Vitis vinifera Fructose-bisphosphate aldolase (VIT_04s0023g03010)

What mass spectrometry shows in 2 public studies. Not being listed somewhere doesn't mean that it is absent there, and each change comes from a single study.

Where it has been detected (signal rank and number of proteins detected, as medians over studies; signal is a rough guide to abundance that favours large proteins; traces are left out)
* young leaf  #25 of 2400 (1 study)
* young leaf (Vitis vinifera with Grapevine red blotch virus)  #30 of 2400 (1 study)
* leaf  #38 of 2900 (1 study)
* leaf (Vitis vinifera with Grapevine red blotch virus)  #41 of 3000 (1 study)
* leaf petiole (Vitis vinifera with Grapevine red blotch virus)  #550 of 4000 (1 study)
* berry mesocarp  #330 of 1400 (1 study)
* leaf petiole  #620 of 3900 (1 study)

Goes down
* veraison vs pre-veraison [berry mesocarp of Niagara Rosada grapevine]: 4.3-fold (n=3)
* post-veraison vs pre-veraison [berry mesocarp of Niagara Rosada grapevine]: 4.7-fold (n=3)